Homo sapiens Synaptojanin-1 (SYNJ1) (entries 1 to 196 of 393)

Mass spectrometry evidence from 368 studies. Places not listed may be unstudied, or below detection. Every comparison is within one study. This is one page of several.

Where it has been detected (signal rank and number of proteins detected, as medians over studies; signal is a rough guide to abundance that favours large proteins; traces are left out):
* cerebral cortex  rank 270 of 5500 (5 studies, 170 to 320)
* hippocampus  rank 240 of 4100 (4 studies, 170 to 1800)
* prefrontal cortex  rank 150 of 1600 (3 studies, 120 to 220)
* iPSC-derived cortical neurons  rank 270 of 4600 (1 study)
* frontal cortex  rank 310 of 3500 (6 studies, 150 to 510)
* brain  rank 380 of 4700 (5 studies, 300 to 860)
* temporal cortex  rank 390 of 4800 (2 studies, 270 to 510)
* dorsolateral prefrontal cortex  rank 330 of 2800 (1 study)
* Purkinje cells  rank 380 of 3400 (1 study)
* parietal cortex  rank 440 of 3700 (1 study)
* motor cortex  rank 430 of 3000 (1 study)
* white matter  rank 350 of 2000 (6 studies, 120 to 860)
* cortical neurons  rank 380 of 2200 (1 study)
* occipital cortex  rank 510 of 3800 (1 study)
* substantia nigra  rank 480 of 3200 (4 studies, 100 to 760)
* temporal lobe  rank 530 of 3800 (1 study)
* brainstem  rank 590 of 4000 (1 study)
* iPSC-derived neuronal cells  rank 830 of 7600 (1 study)
* middle temporal gyrus  rank 560 of 3200 (1 study)
* sensorimotor cortex  rank 580 of 3200 (1 study)
* soleus muscle  rank 800 of 5800 (1 study)
* iPSC-derived neural cells  rank 960 of 8300 (1 study)
* dentate gyrus  rank 750 of 4900 (1 study)
* olfactory bulb  rank 620 of 3000 (2 studies, 480 to 760)
* cerebellum  rank 710 of 3700 (5 studies, 300 to 1100)
* cerebellar cortex  rank 500 of 1500 (1 study)
* hippocampal graft (Homo sapiens with Mus musculus)  rank 1200 of 7600 (1 study)
* cortical organoids  rank 1000 of 4900 (4 studies, 640 to 2100)
* medulla oblongata  rank 790 of 2900 (1 study)
* medulloblastoma tumor  rank 1400 of 8300 (1 study)
* THP-1 macrophages (Homo sapiens with Vaccinia virus)  rank 1300 of 7200 (1 study)
* glioblastoma tumor  rank 870 of 3100 (1 study)
* meninges  rank 850 of 2800 (2 studies, 140 to 1600)
* midbrain organoids  rank 1100 of 4400 (2 studies, 770 to 1400)
* induced neurons  rank 1300 of 5900 (5 studies, 870 to 3100)
* glioblastoma  rank 1200 of 4300 (4 studies, 370 to 3400)
* iPSC-derived neurons  rank 1500 of 7400 (4 studies, 860 to 4200)
* paraganglioma  rank 1200 of 3500 (1 study)
* high-grade glioma  rank 1500 of 4600 (1 study)
* GAMG cells  rank 1900 of 6600 (1 study)
* macrophages  rank 1500 of 3900 (1 study)
* BT-20 cells  rank 2200 of 8100 (1 study)
* iPSC-derived astrocytes (Homo sapiens with JC polyomavirus)  rank 2200 of 7600 (1 study)
* synovial membrane  rank 2100 of 7000 (1 study)
* SaOS-2 cells  rank 2200 of 7000 (1 study)
* testis  rank 2000 of 5700 (1 study)
* BJ-5ta cells  rank 2200 of 6400 (1 study)
* D283 Med cells  rank 2700 of 9600 (1 study)
* K029A cells  rank 2300 of 6600 (1 study)
* fibroblasts (Homo sapiens with human cytomegalovirus)  rank 2300 of 6600 (1 study)
* iPSC-derived dopaminergic neurons  rank 2600 of 8800 (1 study)
* fibroblasts (Homo sapiens with Murine respirovirus)  rank 2400 of 7300 (1 study)
* CA1 region of hippocampus  rank 2100 of 5300 (1 study)
* pancreatic neuroendocrine neoplasm  rank 2400 of 7000 (1 study)
* NALM-6 cells  rank 2600 of 8100 (1 study)
* neutrophils  rank 1600 of 2900 (3 studies, 1400 to 3200)
* cerebral organoids  rank 2400 of 6500 (6 studies, 1600 to 4800)
* MEL202 R625G-DEG cells  rank 2700 of 7900 (1 study)
* HFFF-TERT fibroblasts (Homo sapiens with Human betaherpesvirus 5)  rank 2600 of 7000 (2 studies, 2000 to 3100)
* COR-L24 cells  rank 2900 of 8500 (1 study)
* HFFF-TERT fibroblasts (Homo sapiens with human cytomegalovirus)  rank 2700 of 7300 (1 study)
* MIA PaCa-2 cells  rank 2600 of 6500 (4 studies, 2400 to 3900)
* OCI-Ly1 cells  rank 2800 of 7900 (1 study)
* LGG275 astrocytoma cells  rank 2300 of 5300 (1 study)
* 2-cell embryo  rank 2500 of 6100 (1 study)
* dermal microvascular endothelial cells  rank 2600 of 6500 (1 study)
* Jurkat cells  rank 2900 of 8100 (4 studies, 1700 to 4500)
* 1321N1 cells  rank 3400 of 11000 (1 study)
* LM2 cells  rank 2800 of 7400 (1 study)
* placenta barrier model  rank 2700 of 7000 (1 study)
* MDA-MB-468 cells  rank 3100 of 8800 (2 studies, 3000 to 3200)
* heart left ventricle  rank 2200 of 4300 (4 studies, 840 to 3700)
* medulloblastoma  rank 2900 of 7700 (2 studies, 1400 to 4500)
* NB1 cells  rank 3000 of 8300 (2 studies, 1800 to 4300)
* Merkel cell carcinoma xenograft tumor (Homo sapiens with Mus musculus)  rank 3400 of 11000 (1 study)
* trigeminal ganglion  rank 1600 of 2300 (1 study)
* K562 cells  rank 2900 of 7300 (7 studies, 1500 to 5000)
* 1BR3-hTERT cells  rank 2900 of 7400 (1 study)
* iPSC-derived retinal pigment epithelium  rank 3000 of 7600 (1 study)
* blood neutrophils  rank 2200 of 4000 (6 studies, 680 to 2600)
* pheochromocytoma cells  rank 2100 of 3600 (1 study)
* THP-1 macrophages  rank 2600 of 5600 (3 studies, 1300 to 3600)
* peripheral blood mononuclear cells  rank 2700 of 6100 (2 studies)
* iPSC-derived astrocytes  rank 2700 of 6100 (2 studies, 2700 to 2800)
* cultured breast cell line  rank 2900 of 6900 (1 study)
* KCNR cells  rank 3300 of 8700 (1 study)
* cardiac organoids  rank 2900 of 6600 (1 study)
* low-density neutrophils  rank 2000 of 3100 (1 study)
* cervical squamous cell carcinoma cells  rank 2800 of 6300 (1 study)
* right atrium  rank 2600 of 5200 (1 study)
* differentiated neurons  rank 2100 of 3200 (1 study)
* fibroblasts  rank 3100 of 7000 (2 studies, 2400 to 3700)
* kidney tubular epithelial cells  rank 3500 of 9200 (1 study)
* lung microvascular endothelial cells  rank 2500 of 4600 (1 study)
* ERα-CALUX cells  rank 2500 of 4700 (1 study)
* AC16 cells (Homo sapiens with Severe acute respiratory syndrome coronavirus 2)  rank 2400 of 4400 (1 study)
* A375 cells  rank 3400 of 8500 (2 studies, 2600 to 4200)
* 22Rv1 cells  rank 3200 of 7300 (1 study)
* TIG-3 cells  rank 3000 of 6700 (1 study)
* SK-MEL-28 cells  rank 3900 of 11000 (1 study)
* MM.1S cells  rank 3400 of 8300 (1 study)
* HFFF2 cells (Homo sapiens with Human betaherpesvirus 5)  rank 3100 of 6800 (1 study)
* CD4+ T cells  rank 3300 of 7700 (2 studies, 1400 to 5300)
* pleura  rank 2800 of 5500 (1 study)
* mesangial cells  rank 3100 of 6800 (1 study)
* blood platelets  rank 2400 of 4100 (1 study)
* brain organoids (Homo sapiens with Oropouche virus)  rank 2800 of 5200 (1 study)
* iPSC-derived midbrain dopaminergic neurons  rank 3200 of 6800 (2 studies, 2700 to 3700)
* pluripotent stem cell-derived neurons  rank 2500 of 4100 (1 study)
* kidney tubules  rank 2800 of 5000 (1 study)
* iPSC-derived microglia  rank 3200 of 6500 (1 study)
* fibroblasts (Homo sapiens with Human betaherpesvirus 5)  rank 3300 of 6900 (1 study)
* lung  rank 3900 of 9800 (2 studies, 3000 to 4800)
* DAOY cells  rank 3300 of 7000 (1 study)
* HEK293T cells  rank 3300 of 7000 (12 studies, middle half 2900 to 3900)
* SW1990 cells  rank 3300 of 7000 (1 study)
* U937 cells  rank 3500 of 7300 (1 study)
* neural progenitor cells  rank 2900 of 4900 (2 studies, 400 to 5300)
* monocyte-derived macrophages  rank 3100 of 5700 (4 studies, 2600 to 3500)
* neurons  rank 3100 of 5800 (1 study)
* liver sinusoidal endothelial cells  rank 3400 of 6800 (1 study)
* germinal vesicle oocytes  rank 3200 of 6000 (1 study)
* MAST109 cells  rank 3900 of 8700 (1 study)
* differentiated neural progenitor cells  rank 3300 of 5900 (1 study)
* JJN-3 cells  rank 4000 of 8400 (1 study)
* bone marrow mesenchymal stem cells  rank 3700 of 7100 (1 study)
* dental pulp stem cells  rank 2900 of 4400 (1 study)
* glioma stem cells  rank 4000 of 8500 (2 studies, 3500 to 4600)
* MDA-MB-231 cells  rank 3600 of 6800 (8 studies, middle half 3200 to 4100)
* T47D cells  rank 3600 of 6900 (1 study)
* retinal pigment epithelium  rank 3700 of 7100 (1 study)
* perirhinal cortex  rank 3100 of 4900 (1 study)
* BT-549 cells  rank 3700 of 7000 (1 study)
* HaCaT cells (Homo sapiens with Human alphaherpesvirus 1)  rank 3600 of 6600 (1 study)
* heart  rank 2900 of 4400 (1 study)
* SW1463 cells  rank 4100 of 8600 (1 study)
* HT-1080 cells  rank 4100 of 8500 (2 studies)
* iPSC-derived macrophages  rank 3800 of 7200 (2 studies, 2700 to 4900)
* mammary epithelial and breast cancer cell lines  rank 3000 of 4300 (1 study)
* entorhinal cortex  rank 3200 of 4800 (1 study)
* embryoid bodies  rank 4300 of 8900 (1 study)
* HMC3 cells  rank 4100 of 8200 (1 study)
* Mast97 cells  rank 4300 of 8700 (1 study)
* HEK293 cells  rank 3900 of 7300 (13 studies, middle half 2900 to 4700)
* Ewing sarcoma cells  rank 4000 of 7300 (1 study)
* double-positive cells  rank 3500 of 5800 (1 study)
* Hs 578T cells  rank 3500 of 5600 (2 studies, 3200 to 3900)
* giant cell tumor of bone cells  rank 3900 of 7000 (1 study)
* SH-SY5Y cells  rank 4400 of 8700 (7 studies, 3300 to 5600)
* HAP1 cells  rank 4300 of 8600 (3 studies, 4300 to 4700)
* HUVEC  rank 4400 of 8500 (3 studies, 3700 to 5400)
* dermal fibroblasts  rank 4000 of 7100 (2 studies, 3700 to 4300)
* HFFF-TERT fibroblasts (Homo sapiens with Vaccinia virus)  rank 4000 of 6900 (2 studies)
* pancreatic islets  rank 4000 of 6900 (1 study)
* hTERT RPE-1 cells  rank 4200 of 7800 (2 studies, 3700 to 4800)
* osteoblasts  rank 4100 of 7100 (1 study)
* prostate cancer cells  rank 4500 of 8400 (2 studies, 2800 to 6100)
* UM-UC-3 cells  rank 3500 of 5200 (1 study)
* Huh7 cells  rank 4800 of 9500 (2 studies, 4700 to 4800)
* BT-474 cells  rank 4400 of 8000 (2 studies, 3600 to 5200)
* pancreatic tumor  rank 4500 of 8200 (2 studies, 4400 to 4500)
* melanoma  rank 4300 of 7400 (2 studies, 4000 to 4500)
* TT cells  rank 4500 of 8100 (1 study)
* THP-1 cells  rank 4000 of 6500 (2 studies, 3200 to 4900)
* adrenal gland  rank 4200 of 6900 (2 studies, 3900 to 4500)
* valve interstitial cells  rank 4400 of 7600 (1 study)
* anterior lens capsule  rank 3700 of 5500 (1 study)
* Flp-In T-REx 293 cells  rank 4600 of 8300 (1 study)
* liver endothelial cells  rank 4600 of 8400 (1 study)
* MCF7 cells  rank 4500 of 8000 (5 studies, 3700 to 5800)
* SUM159PT cells  rank 4200 of 6800 (2 studies, 4000 to 4500)
* LS180 cells  rank 5400 of 11000 (1 study)
* HCT116 cells  rank 4900 of 9000 (3 studies, 4100 to 4900)
* osteosarcoma cells  rank 4400 of 7100 (1 study)
* kidney tubulointerstitium  rank 4300 of 6800 (1 study)
* mesenchymal stem cells  rank 4300 of 6900 (2 studies, 3400 to 5200)
* umbilical vein endothelial cells  rank 4200 of 6500 (1 study)
* MFM223 and MDA-MB-231 cells  rank 4400 of 6900 (1 study)
* cardiac endothelial cells  rank 4800 of 8400 (1 study)
* NCI-H929 cells  rank 4900 of 8500 (1 study)
* lung endothelial cells  rank 4900 of 8500 (1 study)
* SW480 cells  rank 4700 of 7700 (4 studies, 2700 to 5800)
* MCF10A cells  rank 4900 of 8400 (2 studies, 4700 to 5000)
* mammary xenograft tumor (Homo sapiens with Mus musculus)  rank 4800 of 8100 (1 study)
* lymphoma cell lines  rank 5100 of 9100 (1 study)
* embryonic stem cells  rank 5100 of 9200 (2 studies, 5000 to 5300)
* MV4-11 cells  rank 4800 of 8100 (2 studies, 4500 to 5200)
* kidney  rank 4300 of 6400 (1 study)
* HUVEC-CS cells  rank 4200 of 5900 (1 study)
* kidney endothelial cells  rank 5000 of 8500 (1 study)
* aortic endothelial cells  rank 5100 of 8600 (1 study)
* PC-3 cells  rank 4700 of 7500 (3 studies, 4200 to 5100)
* H441 cells  rank 4800 of 7700 (2 studies, 4400 to 5200)
* LX-2 cells  rank 4700 of 7300 (2 studies, 4400 to 4900)
* U2OS cells  rank 4900 of 8000 (5 studies, 3900 to 5000)
* brain endothelial cells  rank 5100 of 8500 (1 study)